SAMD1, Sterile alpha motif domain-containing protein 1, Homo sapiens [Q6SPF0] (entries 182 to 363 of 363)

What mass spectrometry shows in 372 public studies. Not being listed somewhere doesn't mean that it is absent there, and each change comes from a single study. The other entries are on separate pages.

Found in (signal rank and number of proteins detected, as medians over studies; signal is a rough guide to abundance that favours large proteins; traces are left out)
- OVCAR-8 cells  rank 4400 of 6600 (1 study)
- brain endothelial cells  rank 5000 of 8500 (1 study)
- PC-3 cells  rank 4700 of 7600 (3 studies, 4400 to 5800)
- MV4-11 cells  rank 4500 of 7000 (4 studies, 4100 to 4600)
- LPS141 cells  rank 4400 of 6600 (1 study)
- SW620 cells  rank 4600 of 7300 (2 studies, 4200 to 5000)
- HUVEC  rank 5100 of 8900 (2 studies, 4500 to 5700)
- NCI-H660 cells  rank 5300 of 9500 (1 study)
- BLM cells  rank 4800 of 7700 (1 study)
- TIG-3 cells  rank 4500 of 6700 (1 study)
- SK-MEL-2 cells  rank 4900 of 8000 (1 study)
- WM239A cells  rank 4700 of 7100 (1 study)
- HMy2.C1R cells  rank 4900 of 7700 (1 study)
- osteosarcoma cells  rank 4700 of 7100 (1 study)
- DLD-1 cells  rank 5500 of 9300 (2 studies, 5100 to 5800)
- Ishikawa cells  rank 4700 of 6800 (1 study)
- kidney endothelial cells  rank 5300 of 8500 (1 study)
- iPSC-derived dopaminergic neurons  rank 5400 of 8800 (1 study)
- HFFF2 cells (Homo sapiens with Human betaherpesvirus 5)  rank 4700 of 6800 (1 study)
- colon organoids  rank 5000 of 7500 (1 study)
- EBC-1 cells  rank 4900 of 7100 (1 study)
- PANC-1 cells  rank 5300 of 8500 (2 studies, 5100 to 5500)
- A549 cells (Homo sapiens with Influenza A virus)  rank 5400 of 8600 (1 study)
- iPSC-derived neural cells  rank 5300 of 8300 (1 study)
- U-87 MG cells  rank 5200 of 7900 (2 studies, 4800 to 5500)
- liver endothelial cells  rank 5400 of 8400 (1 study)
- giant cell tumor of bone cells  rank 4900 of 7000 (1 study)
- cultured breast cell line  rank 4900 of 6900 (1 study)
- HepG2 cells  rank 5300 of 8200 (5 studies, 390 to 5600)
- lung endothelial cells  rank 5500 of 8500 (1 study)
- renal proximal tubular epithelial cells (Homo sapiens with BK polyomavirus)  rank 5100 of 7500 (1 study)
- cardiac endothelial cells  rank 5400 of 8400 (1 study)
- fibroblasts (Homo sapiens with Murine respirovirus)  rank 5100 of 7300 (1 study)
- urothelial cells (Homo sapiens with BK polyomavirus)  rank 5200 of 7500 (1 study)
- PSN1 cells  rank 5700 of 8900 (1 study)
- renal proximal tubular epithelial cells  rank 5200 of 7500 (1 study)
- ovarian tumor  rank 5500 of 8100 (2 studies, 4900 to 6100)
- blood outgrowth endothelial cells  rank 5600 of 8300 (1 study)
- lentoid bodies  rank 5800 of 8700 (1 study)
- induced neurons  rank 5800 of 8700 (2 studies, 5100 to 6600)
- endothelial colony forming cells  rank 5800 of 8300 (1 study)
- HEK293 Flp-In cells  rank 5800 of 8400 (1 study)
- colorectal tumor  rank 6900 of 10000 (1 study)

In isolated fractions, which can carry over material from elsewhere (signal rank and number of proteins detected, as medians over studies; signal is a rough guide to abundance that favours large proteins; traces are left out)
- HEK293 cells, polysome fractions 11-20  rank 460 of 2300 (1 study)
- HAP1 cells, nucleus  rank 580 of 2400 (1 study)
- BEAS-2B cells, nucleus  rank 930 of 3600 (1 study)
- HEK293 cells, chromatin  rank 1300 of 4500 (1 study)
- naive pluripotent stem cells, chromatin  rank 1500 of 5600 (1 study)
- IMR-90 cells, insoluble fraction  rank 1900 of 7300 (1 study)

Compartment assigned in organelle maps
- nucleus  NCI-H1568 cells, NCI-H1975 cells, NCI-H2009 cells, HEK293 cells, iNeurons
- nucleus, including speckles  HCC827 cells, MCF7 cells, NCI-H322 cells, U251 cells
- chromatin  U2OS cells, A549 cells

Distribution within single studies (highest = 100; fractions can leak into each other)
- bone cancer cell lines 100, autonomic ganglia cancer cell lines 69, haematopoietic and lymphoid cancer cell lines 63, soft tissue cancer cell lines 59, down to thyroid cancer cells 19
- MCF7 cells 100, CAL-51 cells 79, SUM149PT cells 75, BT-20 cells 66, down to T47D cells 46
- KYSE-270 cells 100, TT cells 83, COR-L24 cells 66, SU.86.86 cells 43
- PH5CM-LTb1 cells 100, PH5CH-LTm cells 98, HLF cells 36, PH5CH cells 32, down to Huh7 cells 10
- GIN8 cells 100, GIN31 cells 50, astrocytes 40
- fractions of neural stem cells: nucleus 100, whole 26, cytosol 8

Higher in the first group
- embryoid bodies differentiated from human hi12 iPSCs vs human hi12 induced pluripotent stem cells | embryoid bodies vs iPSCs | 1.9-fold (n=3)
- FACS-sorted erythroid cells from in vitro differentiation of human CD34+ hematopoietic stem and progenitor cells | polychromatophilic stage vs late basophilic stage | 1.6-fold (n=4)
- laser-microdissected epithelial cells from human fallopian tube lesions and high-grade serous carcinoma | invasive carcinoma vs FOXJ1-negative epithelium | 1.7-fold (n=6)
- human HEK293T cells | cPDS vs untreated | 2.2-fold (n=5)
- human induced pluripotent stem cells 201B7 vs human dermal fibroblasts HDF1388 in culture | iPSC 201B7 vs parental dermal fibroblasts | 2.8-fold (n=3)
- human KOLF2.1J iPSCs differentiated into neurons in culture | day 10 of neuronal differentiation vs undifferentiated iPSCs | 1.6-fold (n=5)
- human Ff-I01 iPSCs differentiated into hepatocyte-like cells in 2D culture | day 4 of differentiation vs day 0 iPSCs | 1.6-fold (n=2)
- human Jurkat T cells | activation for 6 h vs unstimulated | 1.8-fold (n=3)
- human K029A melanoma cells | chronic BRAF-inhibitor resistant vs parental, both DMSO-treated | 1.7-fold (n=3)
- early-stage non-small cell lung cancer tumours | large cell neuroendocrine carcinoma vs adenocarcinoma | 1.6-fold (n=10)
- human MDA-MB-231 triple-negative breast cancer cells | cisplatin-resistant vs cisplatin-sensitive | 1.6-fold (n=3)

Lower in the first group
- human 22Rv1 prostate cancer cells | PeS-9 (4 µM, 48 h) vs DMSO vehicle | 3.4-fold (n=3)
- human A375 melanoma cells | CR-1-31-B (10 nM, 36 h) vs DMSO | 2.1-fold (n=4)
- BRAF-inhibitor-resistant human A375R melanoma cells selected with PLX4032 | CR-1-31-B (10 nM, 36 h) vs DMSO | 2.2-fold (n=4)
- human A549 lung adenocarcinoma cells | bleomycin (60 ug/mL, 72 h) vs DMSO control | 1.7-fold (n=5)
- human A549 lung carcinoma cells | cisplatin vs dimethylformamide vehicle | 1.5-fold (n=5)
- human CHLA-25 Ewing sarcoma cells with doxycycline-inducible EWSR1-ERG shRNA | doxycycline-induced EWSR1-ERG knockdown vs untreated | 1.5-fold (n=3)
- cultured human cells | covalent PIN1 inhibitor CL41 vs DMSO | 1.5-fold (n=2)
- cultured human cells | covalent PIN1 inhibitor CL71 vs DMSO | 1.4-fold (n=2)
- human EW-1 Ewing sarcoma cells with doxycycline-inducible EWSR1-FLI1 shRNA | doxycycline-induced EWSR1-FLI1 knockdown vs untreated | 1.8-fold (n=3)
- human EW-7 Ewing sarcoma cells with doxycycline-inducible EWSR1-FLI1 shRNA | doxycycline-induced EWSR1-FLI1 knockdown vs untreated | 2-fold (n=3)
- human HAP1 cells | NAA30 knockout vs wild type | 8-fold (n=4)
- human HCC827 lung adenocarcinoma cells | gefitinib-resistant HCC827/GR vs parental HCC827 | 2.7-fold (n=3)
- human HCT116 cells with auxin-inducible degron-tagged UPF1 | auxin-induced UPF1 depletion (24 h) vs DMSO | 1.7-fold (n=4)
- human HEK293T cells | chronic heat stress 39 °C for 4 days vs 37 °C, Hsp90α knockout | 1.6-fold (n=3)
- CD34-positive hematopoietic stem cells from mobilized peripheral blood of healthy donors, expanded in vitro | 14 days on 2D polystyrene vs day 0 | 2.3-fold (n=4)
- CD34-positive hematopoietic stem cells from mobilized peripheral blood of healthy donors, expanded in vitro | 14 days on 3D PDMS scaffolds vs day 0 | 3-fold (n=4)
- human HL-60 acute myeloid leukemia cells | venetoclax-azacitidine resistant subline vs parental | 3-fold (n=4)
- NP-40-insoluble fraction of human IMR90 lung fibroblasts | replicative senescent vs proliferative | 1.8-fold (n=4)
- NP-40-insoluble fraction of human IMR90 lung fibroblasts | replicative senescent vs proliferative, both ATP-supplemented | 1.8-fold (n=4)
- proliferative early-passage human IMR90 lung fibroblasts | Inflachromene (5 days) vs untreated | 2.5-fold (n=3)
- proliferative early-passage human IMR90 lung fibroblasts | DMAG-17 (3 days) vs untreated | 1.8-fold (n=3)
- proliferative early-passage human IMR90 lung fibroblasts | serum starvation (0.01% FBS, 1 day) vs complete medium | 1.8-fold (n=3)
- human IMR90 lung fibroblasts | replicative senescence vs proliferative cells | 1.8-fold (n=4)
- human iPSC-derived cells carrying doxycycline-inducible NGN2, cultured feeder-free | day 7 of neuronal induction vs undifferentiated iPSCs | 1.6-fold (n=3)
- human iPSC-derived endothelial cells vs human induced pluripotent stem cells | iPSC-derived endothelial cells (day 21) vs undifferentiated iPSCs | quantified only in iPSC (n=3)
- human induced pluripotent stem cells differentiated into keratinocytes in culture | day 17 of differentiation vs day 0 | 1.8-fold (n=5)
- human Ff-I01 iPSCs differentiated into hepatocyte-like cells in 2D culture | day 11 of differentiation vs day 0 iPSCs | 1.6-fold (n=3)
- human Ff-I01 iPSCs differentiated into hepatocyte-like cells in 2D culture | day 13 of differentiation vs day 0 iPSCs | 2.1-fold (n=3)
- human Ff-I01 iPSCs differentiated into hepatocyte-like cells in 2D culture | day 17 of differentiation vs day 0 iPSCs | 2.1-fold (n=2)
- human Ff-I01 iPSCs differentiated into hepatocyte-like cells in 2D culture | day 21 of differentiation vs day 0 iPSCs | 2.9-fold (n=3)
- NP-40-soluble proteins of human K562 cells | heat shock (0 h recovery) vs mock shock | 1.5-fold (n=3)
- NP-40-soluble proteins of human K562 cells | heat shock (1 h recovery) vs mock shock | 1.4-fold (n=3)
- immortalized human KM155C25 skeletal muscle satellite cells | differentiation day 2 (48 h) vs proliferating myoblasts (day -1) | 1.6-fold (n=3)
- immortalized human KM155C25 skeletal muscle satellite cells | differentiation day 3 (72 h) vs proliferating myoblasts (day -1) | 1.6-fold (n=3)
- immortalized human KM155C25 skeletal muscle satellite cells | differentiation day 4 (96 h) vs proliferating myoblasts (day -1) | 1.7-fold (n=3)
- human LNCaP cells grown in charcoal-stripped serum medium | 10 nM R1881 vs ethanol vehicle | 2.4-fold (n=3)
- human LNCaP cells | compound T (48 h) vs DMSO | 1.9-fold (n=3)
- human MCF-7 breast cancer cells | FGF2 (24 h) vs control | 2-fold (n=3)
- human MCF-7 breast cancer cells | FGF4 (24 h) vs control | 1.7-fold (n=3)
- human MCF7 breast cancer cells | STARD7 shRNA knockdown vs control shRNA | 3.1-fold (n=3)
- human MDA-MB-231 breast cancer cells | palbociclib (7 days) vs DMSO, in serum-containing medium | 1.8-fold (n=2)
- human MDA-MB-231 breast cancer cells | palbociclib (7 days) vs DMSO, serum-free medium for the last 24 h | 1.7-fold (n=3)
- human MDA-MB-231 triple-negative breast cancer cells | TR-57 (150 nM, 48 h) vs DMSO vehicle | 1.6-fold (n=11)
- Mel-167 circulating melanoma tumor cell line with doxycycline-inducible CTTN shRNA | doxycycline-induced CTTN knockdown vs uninduced | 1.7-fold (n=3)
- human NCI-H1944 lung adenocarcinoma cells | IFN-γ (48 h) vs no IFN-γ, both with PTP4A1 siRNA | 1.4-fold (n=3)
- human PANC-1 pancreatic cancer cells | RMC-7977 (168 h) vs DMSO | 1.6-fold (n=3)
- human PaTu-8902 pancreatic cancer cells | 5 uM brequinar (7 days) vs DMSO | 1.4-fold (n=3)
- human PC3 prostate cancer cells vs human RWPE-1 benign prostate epithelial cells | PC3 prostate cancer cells vs benign RWPE-1 cells, both in MEM | 1.7-fold (n=3)
- human PC3 cells | compound T (48 h) vs DMSO | 1.8-fold (n=3)
- human PC-3 prostate cancer cells | β-boswellic acid (50 µM, 48 h) vs untreated | 1.5-fold (n=3)
- human RC-K8 lymphoma cell clones | ZNF217 knockout vs wild type | 1.5-fold (n=4)
- human SH-SY5Y neuroblastoma cells | differentiation for 10 days vs undifferentiated, wild type | 2.7-fold (n=3)
- human SKBR3 cells | 10-fold excess cysteine vs complete medium (24 h) | 3.3-fold (n=3)
- human SK-N-BE2 neuroblastoma cells | VZV infection (48 h) vs uninfected | 2.6-fold (n=12)
- human SUM159 breast cancer cells | MZ1-resistant vs parental | 1.6-fold (n=4)
- human SW1222 colorectal cancer cells | hypoxia vs normoxia, both at pH 6.4 | 2.2-fold (n=3)
- human SW1222 colorectal cancer cells | acidic pH 6.4 vs pH 7.4, both in hypoxia | 2.2-fold (n=3)
- PMA-differentiated human THP-1 macrophages vs human THP-1 cells | PMA-differentiated M0 macrophages vs undifferentiated THP-1 monocytes | 2.3-fold (n=3)
- human naive pluripotent stem cells differentiated in 2D culture toward trophectoderm | 2% DMSO vs N2B27 medium without DMSO | 1.6-fold
- human U251 glioblastoma cells under continuous temozolomide treatment | temozolomide for 6 days vs untreated | 1.7-fold (n=5)
- human U251 glioblastoma cells under continuous temozolomide treatment | temozolomide for 10 days vs untreated | 1.9-fold (n=5)
- chromatin fraction of human U2OS cells | H2O2 (60 min) vs untreated | 1.7-fold (n=4)
- human WERI-RB1 retinoblastoma cells | etoposide-resistant WERI-ETOR vs parental WERI-RB1 | 1.8-fold (n=5)
- human WI-38 fibroblast cells | aging vs control | 4.3-fold

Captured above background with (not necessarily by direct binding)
- EdU-labelled chromatin pull-downs from human cultured cells | 10 µM EdU vs no EdU | quantified only in 10 µM EdU (n=3)
- EdU-labelled chromatin pull-downs from human cultured cells | 1 µM EdU vs no EdU | quantified only in 1 µM EdU (n=3)
- anti-RING1B pull-downs from human fibroblasts vs anti-IgG pull-downs from human fibroblasts | RING1B pull-down vs IgG control, quiescent cells | quantified only in Quiescent RING1B (n=3)
- chromatin immunoprecipitates from doxycycline-induced human H9-TCF7L1 embryonic stem cells | anti-FLAG (FLAG-TCF7L1) pull-down vs IgG control | quantified only in FLAG-TCF7L1 (n=3)
- streptavidin pull-downs from human HEK293 cells | BirA*Flag-tLT330 pull-down vs BirA*Flag alone | 15-fold (n=3)
- streptavidin pull-downs from human HEK293T cells transiently expressing BirA* fusion proteins | BirA*-LSD1 pull-down vs BirA*-NLS | 2.5-fold (n=3)
- streptavidin pull-downs from human HEK293T cells transiently expressing BirA* fusion proteins | BirA*-CoREST1 pull-down vs BirA*-NLS | 3.6-fold (n=3)
- streptavidin pull-downs from human HEK293T cells transiently expressing BirA* fusion proteins | BirA*-PHF21A pull-down vs BirA*-NLS | 58-fold (n=3)
- BioID streptavidin pull-downs from human HEK293T cells | TRMT112-BirA* pull-down vs BirA* alone | quantified only in TRMT112 WT (n=5)
- BioID streptavidin pull-downs from human HEK293T cells | TRMT112-BirA* pull-down vs eGFP-BirA* | quantified only in TRMT112 WT (n=5)
- streptavidin-bead pull-downs from human HEK293T cell lysate | nucleosome pull-down vs empty beads | quantified only in nucleosome (n=3)
- streptavidin-bead pull-downs from human HEK293T cell lysate | chromatosome (unmodified H1.2) pull-down vs empty beads | quantified only in chromatosome unmodified (n=3)
- streptavidin pull-downs of biotinylated proteins from human HEK293T cells expressing miniTurbo fusions | MAFG miniTurbo pull-down (DMSO) vs NLS-miniTurbo control | 8-fold (n=2)
- lysates of interferon-treated, differentiated HBV-replicating HepG2H1.3 cells, pulled down with streptavidin beads | double-stranded DNA oligomer 033 pull-down vs beads only | quantified only in dsDNA 033 (n=4)
- anti-GFP pull-downs from nuclear extracts of human K562 cells | GFP-LSD1 pull-down vs control pull-down | 9.1-fold (n=3)
- streptavidin pull-downs with biotinylated monobodies from human K562 cell lysate | AS25 monobody pull-down vs HA4 Y87A control monobody pull-down | 2.2-fold (n=3)
- immunoprecipitates from human U2OS cells | MCL1 pull-down vs control IgG, in control siRNA cells | quantified only in MCL1 IP, control siRNA (n=3)
- immunoprecipitates from human U2OS cells | MCL1 pull-down vs control IgG, in HUWE1 siRNA cells | quantified only in MCL1 IP, HUWE1 knockdown (n=3)

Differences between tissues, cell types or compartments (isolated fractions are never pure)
- Homo sapiens | blood outgrowth endothelial cells vs umbilical vein endothelial cells, both untreated | 1.8-fold lower (n=3)
- Homo sapiens CD4+ T cells | nucleus vs cytosol, resting cells | 3.7-fold higher (n=3)
- Homo sapiens cultured cells | nucleus vs cytoplasm in mock-infected cells | quantified only in mock nucleus (n=4)
- Homo sapiens foreskin fibroblasts | nuclear vs cytoplasmic fraction, mock-infected | 8.1-fold higher (n=3)
- Homo sapiens HEK293F cells | nuclear fraction vs cytoplasmic fraction | 7.9-fold higher (n=4)
- human neural stem cells | nucleus vs whole cell input | 3.7-fold higher (n=4)
- human neural stem cells | nucleus vs cytosol | 13-fold higher (n=4)
- Homo sapiens | hSYN1::dTomato+ neurons vs SOX2::EGFP+ progenitors at day 60 | 1.3-fold lower (n=3)

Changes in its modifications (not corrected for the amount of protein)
- S161 phosphorylation (Q6SPF0): human 5637 bladder cancer cells | hypoxia and glucose deprivation vs normoxia and glucose-replete | 2-fold lower (n=3)
- S161 phosphorylation (Q6SPF0): human cardiac myocytes (HCM) in culture | 10% serum (10 min) vs untreated | 1.8-fold higher (n=4)
- S161 phosphorylation (Q6SPF0): human Jurkat T cells | activation for 15 min vs unstimulated | 1.7-fold higher (n=3)
- S161 phosphorylation (Q6SPF0): human OVCAR5 ovarian cancer cells | cisplatin for 24 h vs untreated, V5-CT45 cells | 2-fold lower (n=4)
- S161 phosphorylation (Q6SPF0): human retinal pigment epithelial cells | USP7 inhibitor (2 h) vs untreated | 1.3-fold higher (n=3)
- S161 phosphorylation (Q6SPF0): human retinal pigment epithelial cells | USP7 inhibitor (4 h) vs untreated | 1.4-fold higher (n=2)
- S161 phosphorylation (Q6SPF0): human RPE1 epithelial cells | DYRK1B-SFB overexpression (doxycycline, 36 h) vs DYRK1B control line | 1.6-fold lower (n=2)
- S161 phosphorylation (Q6SPF0): human RPE-1 retinal pigment epithelial cells | DYRK1A(WT)-SFB overexpression vs parental | 2.2-fold lower (n=4)
- S161 phosphorylation (Q6SPF0): human RPE-1 retinal pigment epithelial cells | kinase-dead DYRK1A(K188R)-SFB vs wild-type DYRK1A-SFB overexpression | 1.9-fold higher (n=4)
- S161 phosphorylation (Q6SPF0): human skin-derived mast cells cultured from skin | SCF (8 min) vs untreated | 1.8-fold higher (n=3)
- S161 phosphorylation (Q6SPF0): human SW-480 colorectal adenocarcinoma cells | LB-100 (4 µM, 12 h) vs untreated | 1.5-fold lower (n=4)
- S261 phosphorylation (Q6SPF0): human BL-2 Burkitt lymphoma cells | 30 min anti-IgM stimulation vs unstimulated, both with DMSO solvent | 1.8-fold lower (n=2)
- S261 phosphorylation (Q6SPF0): human HaCaT cells | 10% serum (10 min) vs untreated | 3.5-fold higher (n=4)
- S261 phosphorylation (Q6SPF0): human retinal pigment epithelial cells | USP7 inhibitor (2 h) vs untreated | 1.3-fold higher (n=3)
- S261 phosphorylation (Q6SPF0): human retinal pigment epithelial cells | okadaic acid vs untreated | 1.6-fold higher (n=3)
- S399 phosphorylation (Q6SPF0): human OVCAR5 ovarian cancer cells | cisplatin for 24 h vs untreated, V5-CT45 cells | 3.4-fold lower (n=4)
- S86 phosphorylation (Q6SPF0): human BL-2 Burkitt lymphoma cells | 30 min anti-IgM stimulation vs unstimulated, both with DMSO solvent | 1.9-fold higher (n=2)
- T107 phosphorylation (Q6SPF0): human RPE1 epithelial cells | DYRK1B-SFB overexpression (doxycycline, 36 h) vs DYRK1B control line | 1.7-fold lower (n=2)
- T107 phosphorylation (Q6SPF0): differentiated human SGBS adipocytes at day 12 | 2 µM rosiglitazone vs solvent control | quantified only in rosiglitazone (n=4)
- T107 phosphorylation (Q6SPF0): human pluripotent stem cells differentiating into cerebral organoids | 4 days vs 0 min of differentiation | 1.4-fold higher (n=4)
- T107 phosphorylation (Q6SPF0): human pluripotent stem cells differentiating into cerebral organoids | 8 days vs 0 min of differentiation | 1.4-fold higher (n=4)
- T157 phosphorylation (Q6SPF0): human retinal pigment epithelial cells | USP7 inhibitor (2 h) vs untreated | 1.3-fold lower (n=3)
- T444 phosphorylation (Q6SPF0): human ML-1 cells | 10% serum (10 min) vs untreated | 7.2-fold lower (n=4)